Title: PID-1 co-immunoprecipitation from nongravid adult C. elegans: wild type versus pid-1 mutants

PID-1 is a small, largely disordered protein that C. elegans needs to make 21U RNAs, the nematode version of piRNAs, which guide Piwi proteins to targets in the germline. Antibodies against PID-1 were used to pull down the protein and its partners from extracts of nongravid adult worms. The same pull-down from pid-1 loss-of-function strains serves as the background control, so proteins enriched in wild type are candidate PID-1 partners. One of the mutant alleles, xf14, changes a conserved arginine in the motif that PID-1 uses to bind ERH-2.

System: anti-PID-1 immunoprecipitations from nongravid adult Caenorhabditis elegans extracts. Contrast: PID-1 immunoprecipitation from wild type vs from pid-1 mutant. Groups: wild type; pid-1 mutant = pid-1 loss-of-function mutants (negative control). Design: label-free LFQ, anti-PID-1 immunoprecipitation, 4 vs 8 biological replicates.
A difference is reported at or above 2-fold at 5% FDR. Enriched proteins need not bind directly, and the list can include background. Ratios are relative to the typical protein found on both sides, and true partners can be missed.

Of 2290 proteins tested, 35 were enriched.

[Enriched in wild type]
- tofu-6, Embryonic developmental protein tofu-6 [Q09293] [53x, 4/4 agree, q=3e-09]
- pid-1, Protein pid-1 [Q19541] [52x, 4/4 agree, q=0.003]
- pid-3, Protein pid-3 [O76616] [46x, 4/4 agree, q=8e-06]
- erh-2, Enhancer of rudimentary homolog 2 [Q20057] [43x, 4/4 agree, q=2e-07]
- ife-3, Eukaryotic translation initiation factor 4E-3 [O61955] [5.9x, 4/4 agree, q=2e-06]
- WBGene00001430, Peptidylprolyl isomerase [C50F2.6a] [4.9x, 2/2 agree, q=0.004]
- prmt-1, Protein arginine N-methyltransferase 1 [Q9U2X0] [4x, 4/4 agree, q=0.002]
- WBGene00007762 [C27B7.5] [3.2x, 4/4 agree, q=0.01]
- lap-2, Putative aminopeptidase W07G4.4 [Q27245] [3.1x, 4/4 agree, q=0.03]
- WBGene00001971 [Y48B6A.14] [3x, 4/4 agree, q=0.008]
- WBGene00021088 [W08E12.7] [2.9x, 4/4 agree, q=0.03]
- fah-1, Fumarylacetoacetase [Q94272] [2.9x, 4/4 agree, q=0.03]
- pmt-2, Phosphoethanolamine N-methyltransferase 2 [Q22993] [2.8x, 4/4 agree, q=0.04]
- rrsr-1, Ribosome biogenesis regulatory protein homolog [Q9XVT0] [2.8x, 4/4 agree, q=0.03]
- WBGene00003947, Proteasome subunit beta type [K08D12.1] [2.7x, 4/4 agree, q=0.004]
- pas-6, Proteasome subunit alpha type-1 [O44156] [2.6x, 4/4 agree, q=0.01]
- sars-1, Probable serine--tRNA ligase, cytoplasmic [Q18678] [2.6x, 4/4 agree, q=0.01]
- gst-1, Glutathione S-transferase P [P10299] [2.4x, 3/3 agree, q=0.03]
- WBGene00016653 [C44E4.4] [2.3x, 4/4 agree, q=0.03]
- hars-1, Histidine--tRNA ligase [P34183] [2.3x, 3/3 agree, q=0.02]
- pam-1, Puromycin-sensitive aminopeptidase [Q4TT88] [2.3x, 4/4 agree, q=0.04]
- ZK512.2, Probable ATP-dependent RNA helicase DDX55 homolog [P34640] [2.3x, 4/4 agree, q=0.0007]
- gmpr-1, GMP reductase [O16294] [2.3x, 3/3 agree, q=0.04]
- oatr-1, Probable ornithine aminotransferase, mitochondrial [Q18040] [2.3x, 4/4 agree, q=0.03]
- pas-7, Proteasome subunit alpha type-3 [Q09583] [2.2x, 2/2 agree, q=0.03]
- pbs-3, Proteasome subunit beta type-3 [Q23237] [2.2x, 4/4 agree, q=0.005]
- ahcy-1, Adenosylhomocysteinase [P27604] [2.1x, 4/4 agree, q=0.05]
- kat-1, Acetyl-CoA acetyltransferase homolog, mitochondrial [Q22100] [2.1x, 3/3 agree, q=0.008]
- gars-1, Glycine--tRNA ligase [Q10039] [2.1x, 4/4 agree, q=0.003]
- pas-4, Proteasome subunit alpha type-7 [Q95005] [2.1x, 4/4 agree, q=0.01]
- T22D1.3, Inosine-5'-monophosphate dehydrogenase [Q9GZH3] [2.1x, 4/4 agree, q=0.04]
- cyn-3, Peptidyl-prolyl cis-trans isomerase 3 [P52011] [2.1x, 3/3 agree, q=0.04]
- pas-1, Proteasome subunit alpha type-6 [O17586] [2.1x, 4/4 agree, q=0.01]
- emb-5, Suppressor of Ty 6 homolog [P34703] [2x, 4/4 agree, q=0.02]
- WBGene00001558, Rab GDP dissociation inhibitor [Y57G11C.10a] [2x, 4/4 agree, q=0.04]

Three proteins are enriched about as strongly as PID-1 itself: TOFU-6, PID-3 and ERH-2. The cap-binding eIF4E homolog IFE-3 is enriched much less, about six-fold. Together these four make up the PETISCO complex that the study defines, and PETISCO is required for 21U RNA production. The weaker hits, such as proteasome subunits, tRNA ligases and metabolic enzymes, are abundant worm proteins enriched only two- to five-fold and may reflect background binding rather than true partners.